Title: rpsP (Small ribosomal subunit protein bS16), Escherichia coli

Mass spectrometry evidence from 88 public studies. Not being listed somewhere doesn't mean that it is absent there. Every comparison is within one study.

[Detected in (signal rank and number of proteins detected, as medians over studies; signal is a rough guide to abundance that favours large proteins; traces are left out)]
  cultured cells (Escherichia coli with Escherichia phage hildybeyeler): no. 40 of 2400 (1 study)
  cultured cells (Escherichia coli with Escherichia virus T7): no. 73 of 2700 (1 study)
  cultured cells (Escherichia coli with Eggerthella lenta): no. 55 of 1300 (1 study)
  biofilm: no. 110 of 2100 (2 studies, 3 to 210)
  adhered cells: no. 130 of 1000 (1 study)
  cultured cells: no. 170 of 1600 (72 studies, middle half 70 to 300)
  cultured cells (Escherichia coli with Piromyces finnis): no. 250 of 1600 (1 study)
  SNU-C5 cells (Homo sapiens with Escherichia coli): no. 4300 of 9100 (1 study)

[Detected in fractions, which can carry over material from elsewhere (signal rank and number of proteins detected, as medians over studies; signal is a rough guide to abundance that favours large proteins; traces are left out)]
  cultured cells, soluble high molecular weight fraction: no. 12 of 1800 (1 study)
  cultured cells, 30S ribosomal particles: no. 17 of 1000 (1 study)
  cultured cells, 20S particles: no. 26 of 1100 (1 study)
  cultured cells, insoluble fraction: no. 34 of 1900 (3 studies, 31 to 61)
  cultured cells, extracellular vesicles: no. 26 of 660 (2 studies, 17 to 36)
  cultured cells, 40S particles: no. 46 of 1000 (1 study)
  cultured cells, 50S ribosomal particles: no. 50 of 860 (1 study)
  cultured cells, Tris-soluble fraction: no. 63 of 830 (1 study)
  cultured cells, ribosomes: no. 47 of 460 (2 studies, 45 to 49)
  cultured cells, 50S ribosomal subunits: no. 54 of 560 (1 study)
  cultured cells, soluble fraction: no. 170 of 2100 (1 study)
  cultured cells, Tris/SDS-soluble fraction: no. 180 of 650 (1 study)
  cultured cells, protein aggregates: no. 360 of 2400 (1 study)
  cultured cells, Tris/Triton X-100-soluble fraction: no. 220 of 820 (1 study)
  cultured cells, OOPS interphase: no. 240 of 1100 (1 study)
  cultured cells, membranes: no. 310 of 1300 (1 study)

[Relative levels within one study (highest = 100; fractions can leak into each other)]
  fractions of cultured cells: Tris-soluble fraction 100, Tris/SDS-soluble fraction 44, Tris/Triton X-100-soluble fraction 34

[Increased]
  Escherichia coli K-12 cells adhered for 3 h to hyaluronic acid hydrogels | soft HA gel (44 Pa) vs stiffer HA gel (2 kPa) | 2.3-fold (n=3)
  Escherichia coli W3110 Δrha cells carrying a rhamnose-inducible expression vector, grown in LB | periplasmic hGH production (DsbA signal peptide) vs empty vector | 1.7-fold (n=3)
  Escherichia coli cells grown in M9 minimal medium | glucose plus casamino acids vs glucose only, strain LY177 | 1.6-fold (n=3)
  human SNU-C5 colorectal cancer cells | EPEC-0 infection (2 h) vs uninfected | 7.4-fold (n=2)
  human SNU-C5 colorectal cancer cells | EPEC-1 infection (2 h) vs uninfected | 37-fold (n=2)
  human SNU-C5 colorectal cancer cells | EPEC-2 infection (2 h) vs uninfected | 29-fold (n=2)
  human SNU-C5 colorectal cancer cells | EPEC-1 TirAA infection (2 h) vs uninfected | 44-fold (n=2)

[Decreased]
  Escherichia coli K-12 cells growing in LB | 90 min outgrowth vs stationary phase (0 min) | 4-fold (n=2)
  OOPS interphase (protein-RNA adducts) from UV-cross-linked Escherichia coli K-12 DH5α cells grown in M9LB medium | early stationary phase vs exponential phase | 1.9-fold (n=3)
  Escherichia coli K-12 MG1655 cultures | 5x rnpA49 amplification vs rnpA49 parent, both at 40 C | 1.9-fold (n=2)
  engineered formatotrophic Escherichia coli K4 strains carrying the mevalonate pathway plasmid | K4M* strain vs K4e parental strain, during mevalonate production | 2-fold (n=4)
  engineered formatotrophic Escherichia coli K4 strains carrying the mevalonate pathway plasmid | evolved K4Me2 vs K4e parental strain, during mevalonate production | 1.7-fold (n=4)
  engineered fermentation-deficient Escherichia coli CM15 strain expressing the rBOX fatty-alcohol pathway, grown on glucose in M9 medium | evolved clones after 18 rounds of adaptive evolution vs starting unevolved strain | 2-fold (n=3)

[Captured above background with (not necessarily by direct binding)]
  soluble lysate of Escherichia coli on Ni-NTA columns | Resc4 pull-down vs column without bait | 8.2-fold (n=2)

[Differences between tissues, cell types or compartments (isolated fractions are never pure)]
  Escherichia coli K-12 MG1655 cells grown in LB to early stationary phase | Tris/Triton X-100-soluble fraction vs Tris-soluble fraction | 1.8-fold lower (n=3)
  Escherichia coli K-12 MG1655 cells grown in LB to early stationary phase | Tris/SDS-soluble fraction vs Tris-soluble fraction | 2.3-fold lower (n=3)
  Escherichia coli cultured cells | outer membrane vesicles vs parent whole bacteria | 7.8-fold higher (n=3)